# C19orf66 – UPF0515 protein C19orf66, Homo sapiens [K7EML3]

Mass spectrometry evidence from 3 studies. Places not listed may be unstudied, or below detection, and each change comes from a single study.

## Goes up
human Ff-I01 iPSCs differentiated into hepatocyte-like cells in 2D culture | day 21 of differentiation vs day 0 iPSCs | 3x (n=3)
pancreatic cells differentiated in vitro from human embryonic stem cell line HUES8 | day 59 duct-like organoids vs day 13 pancreatic progenitors | 4x (n=3)

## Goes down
human Ff-I01 iPSCs differentiated into hepatocyte-like cells in 2D culture | day 7 of differentiation vs day 0 iPSCs | 2.4x (n=3)
human Ff-I01 iPSCs differentiated into hepatocyte-like cells in 2D culture | day 9 of differentiation vs day 0 iPSCs | 4.4x (n=3)
human Ff-I01 iPSCs differentiated into hepatocyte-like cells in 2D culture | day 11 of differentiation vs day 0 iPSCs | 4.5x (n=3)
human Ff-I01 iPSCs differentiated into hepatocyte-like cells in 2D culture | day 13 of differentiation vs day 0 iPSCs | 3.9x (n=3)

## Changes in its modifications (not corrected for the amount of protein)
S2 phosphorylation (K7EMS9): human RPE-1 retinal pigment epithelial cells | kinase-dead DYRK1A(K188R)-SFB vs wild-type DYRK1A-SFB overexpression | 1.4x lower (n=4)